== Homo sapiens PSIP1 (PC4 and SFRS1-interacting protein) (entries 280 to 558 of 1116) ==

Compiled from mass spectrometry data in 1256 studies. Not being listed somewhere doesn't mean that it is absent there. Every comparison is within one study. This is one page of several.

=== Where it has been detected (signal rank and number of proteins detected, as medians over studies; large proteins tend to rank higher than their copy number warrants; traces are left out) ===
* B-ALL cells  #500 of 1800 (1 study)
* LGG275 astrocytoma cells  #850 of 5300 (1 study)
* H460 cells  #810 of 4800 (2 studies, 740 to 870)
* RD cells  #1000 of 7700 (2 studies, 590 to 1500)
* MDA-MB-231-LM2 cells  #880 of 5600 (1 study)
* T24 cells  #1000 of 7700 (2 studies, 910 to 1200)
* breast  #900 of 5900 (3 studies, 550 to 3100)
* cultured cancer cells  #1100 of 8300 (1 study)
* A549 cells (Homo sapiens with Influenza A virus)  #990 of 7100 (4 studies, 550 to 1900)
* MV4-11 cells  #940 of 6300 (6 studies, 450 to 1400)
* LOUCY cells  #720 of 3600 (1 study)
* K562 cells  #940 of 6100 (21 studies, middle half 750 to 1400)
* SUM159PT cells  #890 of 5600 (6 studies, 780 to 1800)
* NIH:OVCAR-3 cells  #840 of 4900 (1 study)
* dermal microvascular endothelial cells  #980 of 6700 (2 studies, 760 to 1200)
* DLD-1 cells  #740 of 3800 (9 studies, middle half 570 to 960)
* HCT116 cells  #850 of 4900 (33 studies, middle half 610 to 1000)
* ARPE-19 cells  #990 of 6600 (2 studies, 360 to 1600)
* teratoma  #720 of 3400 (1 study)
* HFFF-TERT fibroblasts (Homo sapiens with human cytomegalovirus)  #1100 of 7300 (1 study)
* HUVEC-CS cells  #960 of 5900 (1 study)
* SK-BR-3 cells  #930 of 5600 (3 studies, 720 to 1600)
* MIA PaCa-2 cells  #900 of 5200 (12 studies, middle half 740 to 1200)
* glioblastoma cells  #890 of 5000 (6 studies, 310 to 3100)
* U2OS cells  #880 of 5000 (19 studies, middle half 740 to 1200)
* A431/CCKBR cells  #750 of 3500 (1 study)
* lymphoma cell lines  #1200 of 9100 (1 study)
* SIG-M5 cells  #980 of 5800 (1 study)
* A549 cells  #1000 of 6200 (29 studies, middle half 730 to 1300)
* 143B cells  #870 of 4500 (1 study)
* KARPAS-45 cells  #750 of 3400 (1 study)
* RPE1 cells  #800 of 3800 (4 studies, 510 to 1300)
* HCT-15 cells  #990 of 5900 (2 studies, 800 to 1200)
* articular chondrocytes  #1100 of 7200 (1 study)
* GAMG cells  #1100 of 7000 (2 studies)
* Ewing sarcoma cells  #1100 of 7300 (1 study)
* MelJuSo cells  #930 of 5000 (2 studies, 400 to 1500)
* OMM2.3 cells  #760 of 3300 (1 study)
* SKOV3-IP1 cells  #1000 of 6300 (1 study)
* dorsolateral prefrontal cortex  #700 of 2800 (1 study)
* LS174T cells  #910 of 4700 (2 studies, 790 to 1000)
* cerebellar white matter  #390 of 890 (1 study)
* A549 cells (Homo sapiens with Severe acute respiratory syndrome coronavirus 2)  #850 of 4100 (4 studies, 470 to 1200)
* NCI-H929 cells  #1200 of 8500 (1 study)
* mesenchymal stem cells  #1100 of 6900 (2 studies, 500 to 1700)
* HT-29 cells  #1100 of 7100 (6 studies, 750 to 1400)
* B cells  #720 of 2900 (3 studies, 110 to 1600)
* dorsal subventricular zone  #380 of 770 (1 study)
* 1411H cells  #620 of 2100 (1 study)
* Kasumi-1 cells  #910 of 4500 (3 studies, 740 to 1100)
* P12-ICHIKAWA cells  #790 of 3300 (1 study)
* TT cells  #1200 of 8100 (1 study)
* OMM2.5 cells  #790 of 3400 (1 study)
* activated CD4+ T cells  #810 of 3400 (1 study)
* stem cell-derived islets  #940 of 4700 (1 study)
* U251 cells  #1000 of 5400 (3 studies, 600 to 2100)
* Calu-3 cells  #1200 of 7400 (2 studies, 530 to 1900)
* hippocampal graft (Homo sapiens with Mus musculus)  #1200 of 7600 (1 study)
* OVSAHO cells  #980 of 5000 (1 study)
* U-87 MG cells  #1200 of 7900 (2 studies, 720 to 1800)
* HPB-ALL cells  #800 of 3200 (1 study)
* colorectal cancer organoids  #1100 of 6200 (3 studies, 750 to 2100)
* DKFZ-BT40 cells  #1100 of 5600 (1 study)
* striatum  #410 of 840 (1 study)
* SUP-T1 cells  #730 of 2700 (2 studies, 690 to 780)
* astrocytes  #900 of 4000 (2 studies, 720 to 1100)
* kidney tubular epithelial cells  #1400 of 9200 (1 study)
* HFFF-TERT fibroblasts (Homo sapiens with Human betaherpesvirus 5)  #1200 of 7000 (2 studies, 1200 to 1300)
* brain  #1000 of 4900 (4 studies, 300 to 1500)
* Ramos cells  #970 of 4500 (5 studies, 900 to 2900)
* DAOY cells  #1200 of 7000 (1 study)
* HK-2 cells  #990 of 4600 (2 studies, 850 to 1100)
* hematopoietic stem cells  #860 of 3500 (1 study)
* NCI-H1650 cells  #850 of 3300 (1 study)
* osteoblasts  #1200 of 7100 (1 study)
* glioblastoma tumor  #820 of 3100 (1 study)
* SK-MEL-28 cells  #1200 of 7000 (2 studies, 1200 to 1300)
* KURAMOCHI cells  #1100 of 5100 (1 study)
* A431 cells  #1300 of 8000 (2 studies, 1100 to 1500)
* MOLT-16 cells  #860 of 3400 (1 study)
* LM3 cells  #1100 of 5300 (1 study)
* LN-18 cells  #700 of 2300 (1 study)
* HFFF2 cells (Homo sapiens with Human betaherpesvirus 5)  #1200 of 6800 (1 study)
* chronic lymphocytic leukemia cells  #920 of 3800 (3 studies, 530 to 1000)
* SNU-423 cells  #1200 of 6600 (1 study)
* HL-60 cells  #1100 of 5500 (4 studies, 1000 to 1600)
* ERα-CALUX cells  #1000 of 4700 (1 study)
* PLB-985 cells  #1200 of 5900 (1 study)
* MDA-MB-468 cells  #1100 of 5600 (5 studies, 550 to 1500)
* neural retina  #430 of 810 (1 study)
* nasal epithelium ALI culture  #990 of 4300 (1 study)
* H441 cells  #1300 of 7600 (3 studies, 1200 to 1400)
* OPM-2 cells  #1400 of 8100 (1 study)
* A1847 cells  #1000 of 4400 (1 study)
* tonsil  #1100 of 5000 (1 study)
* MOLM-13 cells  #1400 of 7600 (2 studies, 1100 to 1600)
* metastatic pancreatic ductal adenocarcinoma tumor  #1300 of 7000 (1 study)
* choroid plexus organoids  #1300 of 6300 (1 study)
* cartilage chondrocytes  #880 of 3100 (1 study)
* subplate  #460 of 830 (1 study)
* SK-MEL-147 cells  #1400 of 8000 (1 study)
* JeKo-1 cells  #1200 of 5500 (1 study)
* SK-MEL-2 cells  #1300 of 6600 (1 study)
* Huh7 cells  #1400 of 7300 (10 studies, middle half 730 to 1600)
* HFF-1 cells (Homo sapiens with Monkeypox virus)  #890 of 3000 (1 study)
* THP-1 cells (Homo sapiens with Semliki Forest virus)  #1100 of 4900 (1 study)
* glioblastoma primary cells  #910 of 3200 (1 study)
* A673 cells  #1200 of 5900 (2 studies, 1200 to 1300)
* THP-1 macrophages (Homo sapiens with Vaccinia virus)  #1400 of 7200 (1 study)
* SK-N-SH cells  #940 of 3300 (1 study)
* MDA-MB-436 cells  #660 of 1600 (1 study)
* synovial fibroblasts  #1000 of 4100 (2 studies, 310 to 1800)
* MRC-5 cells  #1100 of 4700 (2 studies, 760 to 1500)
* ovary  #980 of 3600 (2 studies, 510 to 1500)
* iPSC-derived midbrain dopaminergic neurons  #1400 of 6800 (2 studies, 970 to 1700)
* renal proximal tubular epithelial cells (Homo sapiens with BK polyomavirus)  #1400 of 7500 (1 study)
* renal proximal tubular epithelial cells  #1400 of 7500 (1 study)
* cerebral cortex  #1100 of 4600 (6 studies, 290 to 1400)
* neural stem cells  #1500 of 8400 (2 studies, 350 to 2700)
* SK-N-SH cells (Homo sapiens with Japanese encephalitis virus)  #940 of 3200 (1 study)
* BJ-5ta cells  #1300 of 6400 (1 study)
* WPMY-1 cells  #920 of 3100 (1 study)
* pancreatic duct-like organoids  #1200 of 5200 (2 studies, 640 to 1800)
* Patu-T cells  #880 of 2800 (1 study)
* LS1034 cells  #1500 of 7900 (1 study)
* HFFF2 cells  #1400 of 6700 (1 study)
* nasal epithelium ALI culture (Homo sapiens with Severe acute respiratory syndrome coronavirus 2)  #1100 of 4300 (1 study)
* pancreatic stellate cells  #1100 of 4200 (1 study)
* SK-OV-3 cells  #990 of 3400 (6 studies, 150 to 1300)
* foreskin fibroblasts  #940 of 3000 (3 studies, 930 to 1400)
* Burkitt lymphoma tumor  #1200 of 4900 (1 study)
* IMR-90 cells  #1500 of 7500 (1 study)
* nasal mucosa  #1100 of 4000 (1 study)
* differentiated neural progenitor cells  #1300 of 5900 (1 study)
* motor cortex  #950 of 3000 (1 study)
* blood serum  #630 of 1300 (1 study)
* melanoma  #1500 of 7300 (3 studies, 1300 to 2100)
* cultured breast cell line  #1400 of 6900 (1 study)
* liver sinusoidal endothelial cells  #1400 of 6800 (1 study)
* JJN-3 cells  #1600 of 8400 (1 study)
* SW620 cells  #1200 of 5000 (6 studies, 320 to 2300)
* bladder cancer cell lines  #1200 of 4900 (1 study)
* pancreatic islets  #1200 of 4700 (3 studies, 1100 to 2400)
* LNCaP cells  #1400 of 6000 (7 studies, 1100 to 4200)
* A-498 cells  #1300 of 5300 (2 studies, 860 to 1700)
* paraganglioma  #1000 of 3500 (1 study)
* olfactory neuroepithelial cells  #970 of 2900 (1 study)
* pancreatic tumor  #1600 of 8200 (2 studies, 1400 to 1800)
* HPAC cells  #1200 of 4300 (2 studies, 1000 to 1300)
* SW1990 cells  #1500 of 7000 (1 study)
* Caco-2 cells (Homo sapiens with Severe acute respiratory syndrome coronavirus 2)  #1300 of 5100 (4 studies, 860 to 1900)
* SK-N-SH cells (Homo sapiens with West Nile virus)  #1000 of 3200 (1 study)
* kidney tubulointerstitium  #1500 of 6800 (1 study)
* KM12SM cells  #1500 of 6700 (1 study)
* stem cell-derived cardiomyocyte aggregates  #1200 of 4000 (1 study)
* ovarian tumor  #1600 of 7300 (3 studies, 1000 to 1700)
* PSN1 cells  #1700 of 8900 (1 study)
* SW48 cells  #1100 of 3400 (1 study)
* umbilical vein endothelial cells  #1400 of 5400 (5 studies, 1000 to 2200)
* bone marrow leukemic blasts  #870 of 2200 (1 study)
* THP-1 macrophages  #1400 of 5200 (8 studies, middle half 980 to 1600)
* HCA2 fibroblasts  #830 of 2000 (1 study)
* H1299 cells  #1600 of 7300 (3 studies, 870 to 3700)
* high-grade glioma  #1100 of 3500 (2 studies, 800 to 1400)
* lentoid bodies  #1800 of 8700 (1 study)
* PC-3 cells  #1500 of 6400 (9 studies, middle half 1300 to 1700)
* skin tumor  #1500 of 6500 (1 study)
* HFF-1 cells  #1300 of 4700 (4 studies, 930 to 1800)
* craniopharyngioma  #1200 of 3600 (1 study)
* NCI-H292 cells  #1500 of 6000 (1 study)
* frontal cortex  #1200 of 3700 (5 studies, 460 to 1800)
* PC-3 and PC-3M cells  #1000 of 2600 (1 study)
* fibroblasts (Homo sapiens with human cytomegalovirus)  #1600 of 6600 (1 study)
* CCRF-CEM cells  #1200 of 3600 (1 study)
* SiHa cells (Homo sapiens with Human papillomavirus type 16)  #1200 of 3900 (1 study)
* colon organoids  #1400 of 5400 (2 studies, 1400 to 1500)
* head and neck squamous cell carcinoma tumor  #1900 of 9200 (1 study)
* WM239A cells  #1700 of 7200 (1 study)
* heart  #1200 of 3600 (2 studies, 820 to 1600)
* imBMEP-A cells  #1200 of 3500 (1 study)
* KGN cells  #1300 of 4100 (3 studies, 1200 to 1500)
* HCC38 cells  #620 of 960 (1 study)
* spinal cord  #570 of 820 (1 study)
* induced hepatocytes  #1500 of 5900 (1 study)
* brain endothelial cells  #1800 of 8500 (1 study)
* MCF7 cells  #1400 of 4600 (27 studies, middle half 1000 to 1900)
* mitral valve  #1100 of 3000 (1 study)
* internal thoracic artery endothelial cells  #1100 of 3000 (1 study)
* LP-1 cells  #1800 of 8100 (1 study)
* HepG2 cells  #1600 of 6200 (19 studies, middle half 1400 to 2100)
* soleus muscle  #1400 of 4700 (2 studies, 330 to 2500)
* N/TERT keratinocytes  #1400 of 4700 (1 study)
* NLF cells  #1200 of 3600 (1 study)
* MCF10A cells  #1400 of 4500 (10 studies, middle half 1300 to 1500)
* RD cells (Homo sapiens with Enterovirus A71)  #1100 of 2600 (1 study)
* MDA-MB-231 cells  #1400 of 4700 (30 studies, middle half 1100 to 1900)
* low-grade serous ovarian carcinoma cell lines  #1500 of 5500 (1 study)
* HSC-6 cells  #1200 of 3200 (1 study)
* skin-derived mast cells  #1300 of 4100 (1 study)
* HaCaT cells (Homo sapiens with Human alphaherpesvirus 1)  #1600 of 5800 (1 study)
* ovarian carcinoma  #1400 of 4400 (1 study)
* HUVEC  #1700 of 6500 (5 studies, 950 to 2000)
* enteroids  #1700 of 6300 (1 study)
* synovial membrane  #1800 of 7000 (1 study)
* HFE cells  #870 of 1700 (1 study)
* perirhinal cortex  #1500 of 4900 (1 study)
* SW1463 cells  #2000 of 8600 (1 study)
* A549 cells (Homo sapiens with Influenza B virus)  #1600 of 5300 (1 study)
* MRC-5 cells (Homo sapiens with Simian adenovirus Y25 with Severe acute respiratory syndrome coronavirus 2)  #1700 of 5900 (1 study)
* neutrophils  #1200 of 3100 (4 studies, 920 to 2300)
* EA.hy926 cells  #1900 of 7900 (2 studies, 1900 to 2000)
* parietal cortex  #1300 of 3700 (1 study)
* HFFF-TERT fibroblasts  #1800 of 6900 (2 studies, 1300 to 2300)
* CaOV3 cells  #1600 of 5000 (1 study)
* AsPC-1 cells  #1800 of 6700 (1 study)
* keratinocytes  #1400 of 4200 (3 studies, 820 to 2300)
* CuFi-5 cells  #1300 of 3700 (1 study)
* muscle-tendon tissue  #1200 of 3000 (1 study)
* SK-HEP-1 cells  #1300 of 3600 (1 study)
* HFF-1 cells (Homo sapiens with Human betaherpesvirus 5)  #1600 of 5100 (1 study)
* HPNE cells  #1600 of 4900 (1 study)
* HFFF-TERT fibroblasts (Homo sapiens with Vaccinia virus)  #1900 of 6900 (2 studies, 1400 to 2400)
* SCC13 cells  #1500 of 4400 (1 study)
* lung  #1600 of 4700 (7 studies, 610 to 2400)
* JHOC-5 cells  #1900 of 6900 (2 studies, 1600 to 2200)
* NCI-H838 cells  #1300 of 3100 (1 study)
* breast cell lines  #1100 of 2300 (1 study)
* bile duct  #1600 of 4600 (1 study)
* iris  #1200 of 2800 (1 study)
* entorhinal cortex  #1600 of 4800 (1 study)
* neuroepithelial stem cells  #1300 of 3200 (1 study)
* dermal fibroblasts  #1700 of 5300 (8 studies, middle half 1300 to 2800)
* PL45 cells  #1200 of 2500 (1 study)
* olfactory bulb  #1300 of 3000 (2 studies, 1100 to 1500)
* dermal lymphatic endothelial cells  #1600 of 4600 (1 study)
* sperm  #1400 of 3800 (2 studies, 1300 to 1600)
* iPSC-derived skeletal muscle cells  #810 of 1200 (1 study)
* Caco-2 cells  #1700 of 4900 (4 studies, 790 to 3600)
* HBEC3-KT cells  #1600 of 4600 (1 study)
* luminal progenitor cells  #1800 of 5800 (1 study)
* C1R cells  #1100 of 2200 (1 study)
* NCI-H2030 cells  #1800 of 5600 (2 studies, 1500 to 2100)
* endothelial colony forming cells  #2200 of 8300 (1 study)
* pancreatic cancer cell lines  #1400 of 3500 (1 study)
* HaCaT cells  #2000 of 7100 (4 studies, 1300 to 2400)
* transplanted colon organoids  #2000 of 6700 (1 study)
* air-liquid interface bronchial epithelial cultures (Homo sapiens with Rhinovirus C)  #1100 of 1900 (1 study)
* UPMM2 cells  #1300 of 3000 (1 study)
* BPH1 cells  #960 of 1600 (1 study)
* H226 cells  #1400 of 3100 (1 study)
* exocrine pancreas parenchyma  #1900 of 5900 (1 study)
* NCI-H1975 cells  #1800 of 5500 (2 studies, 1700 to 2000)
* skull bone marrow  #1600 of 4300 (1 study)
* SUIT-2 cells  #1200 of 2300 (2 studies, 1000 to 1300)
* SNU-387 cells  #1900 of 6300 (2 studies, 1600 to 2300)
* pelvis  #1800 of 5400 (1 study)
* intermediate monocytes  #1600 of 4100 (1 study)
* bone marrow mesenchymal stem cells  #1800 of 5500 (2 studies, 1100 to 2600)
* iPSC-derived endothelial cells  #2000 of 6700 (1 study)
* EGI-1 cells  #1900 of 5800 (1 study)
* pelvis bone marrow  #1800 of 5500 (1 study)
* oral squamous cell carcinoma  #1700 of 4600 (1 study)
* RPTEC/TERT1 cells  #1400 of 3300 (2 studies, 1400 to 1500)
* white matter  #1400 of 3100 (4 studies, 960 to 1900)
* lung adenocarcinoma cells  #2100 of 7100 (2 studies, 1100 to 3200)
* UPMM3 cells  #1400 of 3200 (1 study)
* SK-MEL-239 cells  #1700 of 4700 (1 study)
* hippocampus  #1600 of 4200 (3 studies, 1200 to 1800)
* Capan-2 cells  #1500 of 3700 (2 studies, 1500 to 1600)
* HepAD38 cells  #1700 of 4400 (1 study)
* prostate  #1700 of 4700 (2 studies, 1600 to 1900)
* 3D bone model  #1500 of 3300 (1 study)
* prostate cancer organoids  #2200 of 7100 (1 study)
* trigeminal ganglion  #1200 of 2300 (1 study)
* differentiated neurons  #1500 of 3200 (1 study)
* granulosa cells  #1600 of 4000 (4 studies, 1200 to 2200)
* OECM-1 cells  #2100 of 6700 (1 study)
* skin fibroblasts  #1700 of 4300 (8 studies, middle half 1400 to 2200)
* kidney endothelial cells  #2400 of 8500 (1 study)